== Nacc1 (Nucleus accumbens-associated protein 1) in Mus musculus ==

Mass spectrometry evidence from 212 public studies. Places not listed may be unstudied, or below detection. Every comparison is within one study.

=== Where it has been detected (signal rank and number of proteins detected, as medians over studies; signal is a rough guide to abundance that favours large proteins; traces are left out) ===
MutuDC cells | no. 270 of 6400 (1 study)
pluripotent stem cells | no. 890 of 7000 (1 study)
forebrain excitatory neurons | no. 810 of 4700 (1 study)
mini-oocytes | no. 1300 of 6000 (1 study)
retinal progenitor cells | no. 1200 of 4700 (1 study)
embryo | no. 1500 of 5700 (1 study)
embryonic stem cells | no. 1400 of 5000 (24 studies, middle half 770 to 1700)
C2C12 cells | no. 1700 of 7200 (1 study)
hepatoma cells | no. 2000 of 8600 (1 study)
MIN6 cells | no. 2100 of 8300 (1 study)
cerebral microvessels | no. 1100 of 2300 (1 study)
tenocytes | no. 1800 of 6200 (1 study)
CGR8 cells | no. 1800 of 6000 (1 study)
inhibitory forebrain neurons | no. 1600 of 3800 (1 study)
muscle stem cells | no. 2000 of 5900 (2 studies, 1900 to 2100)
spinal cord stem cell cultures | no. 2400 of 7700 (1 study)
E0771 cells | no. 2200 of 6000 (1 study)
midbrain | no. 2100 of 5100 (1 study)
γδT17 cells | no. 2300 of 6100 (1 study)
head | no. 2200 of 5800 (1 study)
microglia | no. 2600 of 7000 (5 studies, 2200 to 3700)
neural stem cells | no. 2400 of 6000 (2 studies, 2000 to 2700)
activated CD4+ T cells | no. 2200 of 4800 (1 study)
gastruloids | no. 2300 of 5000 (1 study)
colon epithelium (Mus musculus with Citrobacter rodentium) | no. 2600 of 6300 (1 study)
posterior presomitic mesoderm | no. 2900 of 7400 (1 study)
ovary | no. 3000 of 7900 (1 study)
activated B cells | no. 3000 of 7800 (2 studies, 2700 to 3300)
glomeruli | no. 3400 of 9700 (1 study)
somites | no. 3000 of 7500 (1 study)
spinal cord neural stem cells | no. 2600 of 5400 (1 study)
anterior presomitic mesoderm | no. 3000 of 7500 (1 study)
kidney medullary cells | no. 2300 of 4200 (1 study)
neocortex | no. 2500 of 5100 (1 study)
blood progenitor cells | no. 3300 of 8300 (1 study)
cortical neurons | no. 3000 of 6900 (3 studies, 3000 to 3400)
intestinal epithelial cells | no. 3100 of 7300 (1 study)
naive CD4+ T cells | no. 2500 of 4500 (1 study)
T cells | no. 3100 of 6800 (2 studies, 2800 to 3300)
embryonic fibroblasts | no. 3100 of 6600 (16 studies, middle half 2800 to 3900)
activated splenocytes | no. 2700 of 5000 (1 study)
forebrain | no. 3300 of 7600 (1 study)
podocytes | no. 3300 of 7400 (1 study)
B16-F10 cells | no. 3300 of 7400 (1 study)
Hoxb8 progenitor cells | no. 2700 of 4800 (1 study)
Th2 cells | no. 3400 of 7200 (1 study)
KP-1 cells | no. 2400 of 3600 (1 study)
lung adenocarcinoma cells | no. 3000 of 5500 (1 study)
gastric epithelial cells | no. 2600 of 4400 (1 study)
CD4+ T cells | no. 3400 of 7100 (5 studies, 3000 to 3900)
Hepa 1-6 cells | no. 2700 of 4500 (1 study)
astrocytes | no. 3400 of 6800 (2 studies, 2300 to 4500)
hematopoietic progenitor cells | no. 3300 of 6600 (1 study)
cytotoxic T cells | no. 3400 of 6800 (3 studies, 3100 to 3500)
thymus | no. 3700 of 7900 (2 studies, 3000 to 4300)
retina | no. 3600 of 7300 (3 studies, 3200 to 4100)
mIMCD-3 cells | no. 3000 of 5100 (2 studies, 2900 to 3000)
NIH-3T3 cells | no. 3500 of 6800 (2 studies, 2500 to 4400)
lymph node T cells | no. 3500 of 7000 (1 study)
striatum | no. 3200 of 5800 (2 studies, 2000 to 4500)
cortical GFP-negative cells | no. 2900 of 4700 (1 study)
kidney glomerulus | no. 4000 of 8800 (1 study)
cerebellum | no. 3500 of 6700 (4 studies, 2800 to 4200)
kidney tubules | no. 3500 of 6600 (1 study)
cerebral cortex | no. 3700 of 7200 (3 studies, 3500 to 4500)
fibroblasts | no. 3000 of 4800 (1 study)
nucleus pulposus | no. 2900 of 4300 (1 study)
pancreatic epithelial cells | no. 3200 of 5400 (1 study)
GT1-7 cells | no. 2900 of 4200 (1 study)
pancreatic cancer organoids | no. 3200 of 5100 (1 study)
brain | no. 4000 of 8100 (6 studies, 3900 to 6000)
paw skin | no. 3800 of 6900 (2 studies, 3600 to 4000)
spleen B cells | no. 3500 of 5900 (2 studies, 3400 to 3700)
Ba/F3 cells | no. 3500 of 5700 (1 study)
kidney | no. 4000 of 7400 (6 studies, 2900 to 7100)
CD8+ T cells | no. 3900 of 6800 (9 studies, middle half 3200 to 4000)
spleen | no. 4400 of 8300 (5 studies, 4000 to 5900)
IMG microglial cells | no. 4300 of 7700 (2 studies, 3800 to 4800)
hypothalamus | no. 4200 of 7100 (2 studies, 4100 to 4200)
gonadal white adipocytes | no. 4300 of 7600 (1 study)
B16 cells | no. 3700 of 5600 (1 study)
MEF cells | no. 3600 of 5100 (1 study)
bEnd.3 cells | no. 3700 of 5600 (1 study)
spinal cord macrophages | no. 4600 of 8400 (1 study)
lung | no. 4700 of 8800 (4 studies, 3800 to 6500)
intestine | no. 4400 of 7800 (2 studies, 4000 to 4900)
embryo head | no. 4300 of 7400 (1 study)
hippocampus | no. 4300 of 7300 (6 studies, 3400 to 5100)
glomerulus | no. 4300 of 7200 (2 studies, 3100 to 5500)
B cells | no. 4200 of 6800 (2 studies, 3700 to 4700)
brain endothelial cells | no. 4300 of 7200 (1 study)
primary myoblasts | no. 4000 of 6000 (1 study)
colon epithelial cells | no. 4200 of 6800 (3 studies, 2400 to 4400)
hippocampal neurons | no. 4400 of 7300 (2 studies, 4100 to 4800)
splenic red pulp macrophages | no. 4200 of 6400 (1 study)
thoracic aorta | no. 4800 of 7900 (1 study)
cultured microglia | no. 4500 of 7000 (1 study)
liver | no. 5000 of 8600 (3 studies, 4700 to 5800)
mast cells | no. 4400 of 6600 (1 study)
bone marrow-derived macrophages | no. 4900 of 8000 (2 studies, 4800 to 5000)
ML-1 cells | no. 4600 of 7000 (1 study)
colon | no. 5500 of 9400 (2 studies, 5400 to 5700)
spermatogonia | no. 4900 of 7300 (1 study)
testis | no. 5400 of 8900 (2 studies, 3800 to 7000)
pancreatic cancer cells | no. 4800 of 7100 (1 study)

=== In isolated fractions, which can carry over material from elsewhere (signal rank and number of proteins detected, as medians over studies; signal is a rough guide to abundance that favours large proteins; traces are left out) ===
pluripotent stem cells, chromatin | no. 310 of 5600 (1 study)
embryonic stem cells, chromatin | no. 300 of 3500 (5 studies, 72 to 610)
epiblast stem cells, chromatin | no. 560 of 4000 (1 study)
embryonic stem cells, mitotic chromosomes | no. 530 of 3100 (1 study)
embryonic stem cells, nucleus | no. 660 of 4900 (2 studies, 520 to 800)
brain, pericentric heterochromatin | no. 510 of 2800 (1 study)
early differentiated embryonic stem cells, chromatin | no. 720 of 4200 (1 study)
C2C12 cells, nucleus | no. 920 of 5800 (1 study)
brain, nucleus | no. 720 of 3100 (1 study)
embryonic stem cells, nuclear extract | no. 1000 of 3800 (1 study)
stem cells, chromatin | no. 1200 of 4300 (1 study)
C2C12 cells, cytoplasm | no. 1700 of 6900 (1 study)
bone marrow, cytoplasm | no. 2400 of 8000 (1 study)

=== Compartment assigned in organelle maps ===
nuclear chromatin | E14TG2a cells
chromatin | E14TG2a cells

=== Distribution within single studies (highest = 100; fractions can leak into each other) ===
blastocyst 100
brain pericentric heterochromatin 100, liver pericentric heterochromatin 29, brain nucleus 7, liver nucleus 2
microglia 100, cultured microglia 28, BV-2 cells 8
fractions of neural stem cells: nucleus 100, whole 38, cytosol 28

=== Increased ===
activated vs naive [primary B cells from mouse lymph nodes]: 2.2-fold (n=3)
LPS and IL-4 (24 h) vs naive [CD19+ B cells sorted from lymph nodes of adult C57BL/6 mice]: 1.7-fold (n=3)
anti-CD40 (40 h) vs naive [B cells purified from lymph nodes of adult C57BL/6 mice]: 1.7-fold (n=3)
anti-CD40 + IL-4 (40 h) vs naive [B cells purified from lymph nodes of adult C57BL/6 mice]: 1.6-fold (n=3)
anti-IgM (40 h) vs naive [B cells purified from lymph nodes of adult C57BL/6 mice]: 2.2-fold (n=3)
anti-IgM + anti-CD40 (40 h) vs naive [B cells purified from lymph nodes of adult C57BL/6 mice]: 2-fold (n=3); this study has 2 more such comparisons
CD3/CD28 stimulation for 48 h vs not stimulated, Foxk1 knockout [CD8+ T cells from wild-type mice]: 1.5-fold (n=4)
Clpp knockout vs control, both with non-targeting siRNA [immortalized mouse embryonic fibroblasts]: quantified only in CLPP KO (n=3)
Lonp1 siRNA knockdown (48 h) vs non-targeting siRNA [immortalized mouse embryonic fibroblasts]: quantified only in LONP1 KD (n=3)
Clpp knockout plus Lonp1 knockdown vs control [immortalized mouse embryonic fibroblasts]: quantified only in CLPP KO + LONP1 KD (n=3)
Lonp1 siRNA knockdown vs non-targeting siRNA, both in Clpp knockout cells [immortalized mouse embryonic fibroblasts]: 1.7-fold (n=3)
72 h vs 0 h [mouse embryonic stem cell-derived gastruloids]: 1.5-fold (n=3)
Ndufs4 knockout vs non-targeting control [allograft tumors of mouse melanoma cells grown in C57BL/6 mice]: 1.6-fold (n=4)
4F mini-oocytes (day 21) vs in vivo fully grown oocytes [oocyte-like cells (mini-oocytes) induced in culture from mouse embryonic stem cells vs fully grown oocytes collected from ovaries of mice]: 9.3-fold (n=3)
8F mini-oocytes (day 21) vs in vivo fully grown oocytes [oocyte-like cells (mini-oocytes) induced in culture from mouse embryonic stem cells vs fully grown oocytes collected from ovaries of mice]: 6.4-fold (n=3)
Mettl9 knockout vs wild type [neural stem cells differentiated in culture from mouse E14 embryonic stem cells]: 1.6-fold (n=3)

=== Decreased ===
Eif4a1 knockout vs wild type [splenic B cells from Cd23-cre mice activated for 24 h on CD40L-expressing feeder cells with IL-4]: 1.6-fold (n=3)
MYCi361 vs untreated, both activated [primary B cells from mouse lymph nodes]: 1.7-fold (n=3)
midostaurin (100 nM, 24 h) vs untreated [subcellular fractions of mouse Ba/F3 cells expressing FLT3-ITD in the juxtamembrane domain]: 2.3-fold (n=3)
Ant2 knockout vs wild type [CD8 T cells from spleen of mice]: quantified only in Wild type (n=5)
day 4 neutrophils vs day 0 progenitors, control cells [neutrophils differentiated from mouse Hoxb8 cells for 4 days vs mouse Hoxb8 cell-derived progenitors, before differentiation]: 2.6-fold (n=3)
4 weeks vs 1 week of age [kidney of C57BL/6J mice]: 1.8-fold (n=10)
450 mOsm/l medium vs 350 mOsm/l control, both at 37 °C [quiescent primary lung fibroblasts from mice, grown to confluence in culture]: 1.3-fold (n=2)
IgE and IL-4 vs untreated [cultured primary mouse mast cells]: 1.6-fold (n=4)
postnatal day 15 vs day 10 [oocytes isolated from mouse ovaries]: 2.2-fold (n=6)

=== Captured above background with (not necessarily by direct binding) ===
Mta2-GFP pull-down vs untagged control pull-down [anti-GFP pull-downs from nuclear extracts of mouse E14 embryonic stem cells]: 2.5-fold (n=3, technical repeats)
Mta2-GFP pull-down vs untagged control pull-down, both after Mbd3 deletion [anti-GFP pull-downs from nuclear extracts of mouse E14 embryonic stem cells]: 3.4-fold (n=3, technical repeats)
BirA*-LSD1 pull-down vs BirA*-NLS, before retinoic acid [streptavidin pull-downs from mouse embryonic stem cells stably expressing BirA* fusion proteins]: 2.8-fold (n=4)
BirA*-LSD1 pull-down vs BirA*-NLS, retinoic acid for 24 h [streptavidin pull-downs from mouse embryonic stem cells stably expressing BirA* fusion proteins]: 2.8-fold (n=4)
BirA*-LSD1 pull-down vs BirA*-NLS, retinoic acid for 66 h [streptavidin pull-downs from mouse embryonic stem cells stably expressing BirA* fusion proteins]: 4.5-fold (n=4)
H3K9me3-targeted ProtA-Turbo vs IgG-targeted control, in Suv39h wild-type cells [streptavidin pull-downs after antibody-targeted ProtA-Turbo biotinylation in mouse embryonic stem cells]: 2.2-fold (n=2)
anti-ESRRB IP vs control antibody IP, asynchronous cells [control-antibody and anti-ESRRB chromatin immunoprecipitates from crosslinked mouse E14 embryonic stem cells]: quantified only in Asyn ESRRB IP (n=3)
SPIC-GFP pull-down vs wild-type control pull-down, 2i inhibitors and LIF for 3 days [anti-GFP pull-downs from nuclear extracts of mouse E14 embryonic stem cells]: 8.1-fold (n=3)
biotin-labelled p300 proximity pull-down vs no-biotin control [streptavidin pull-downs from mouse embryonic stem cells expressing a p300 proximity-labelling fusion]: 15-fold (n=6)
biotin-MBD2a pull-down vs control pull-down [streptavidin pull-downs from nuclear extracts of mouse embryonic stem cells]: 5.6-fold (n=3)
wild-type HDAC1-Flag pull-down vs no-rescue control pull-down [anti-FLAG pull-downs from Hdac1/2 double-knockout mouse embryonic stem cells]: quantified only in HDAC1 WT (n=4)
KLF5 antibody pull-down vs IgG control [anti-KLF5 and control IgG immunoprecipitations from mouse E14 embryonic stem cells]: quantified only in ESC KLF5 (n=3)
MBD3-3xFLAG pull-down vs untagged control pull-down [anti-FLAG pull-downs from nuclear extract of mouse epiblast stem cells]: 7.2-fold (n=3)
biotin-labelled p300 proximity pull-down vs no-biotin control [streptavidin pull-downs from mouse gastruloids expressing a p300 proximity-labelling fusion]: 2.6-fold (n=3)
BirA*-GIT1 proximity labelling vs BirA* alone [streptavidin pull-downs of biotinylated proteins from mouse im-PSC-C2 pancreatic fibroblasts]: quantified only in GIT1 bait (n=3)
PROX1 pull-down vs control IgG [anti-PROX1 and control IgG chromatin pull-downs from crosslinked nuclear extracts of liver of adult C57BL/6N mice]: 2.1-fold (n=4)
FLAG-Trnp1 pull-down vs untagged Trnp1 control [anti-FLAG pull-downs from nuclear extracts of mouse P19 cells expressing Trnp1]: 17-fold (n=3)

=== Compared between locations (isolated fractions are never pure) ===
brain capillary fraction vs whole brain lysate [Mus musculus]: 3.4-fold higher (n=4)
nucleus vs whole cell input [mouse neural stem cells]: 2.5-fold higher (n=4)
nucleus vs cytosol [mouse neural stem cells]: 3.5-fold higher (n=4)

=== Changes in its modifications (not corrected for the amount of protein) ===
S174 phosphorylation (UID110066): 0.1 Gy X-rays vs unirradiated, 4 h after irradiation [mouse IB10 embryonic stem cells]: 1.6-fold higher (n=6)
S478 phosphorylation (UID110064): 1 Gy X-rays vs unirradiated, 4 h after irradiation [mouse IB10 embryonic stem cells]: 2-fold higher (n=6)
S481 phosphorylation (UID110065): 1 Gy X-rays vs unirradiated, 4 h after irradiation [mouse IB10 embryonic stem cells]: 1.9-fold higher (n=6)
T209 phosphorylation (Q7TSZ8): etoposide (0.5 µM, 4 h) vs untreated [mouse embryonic stem cells grown in SILAC medium]: 6.5-fold lower (n=2)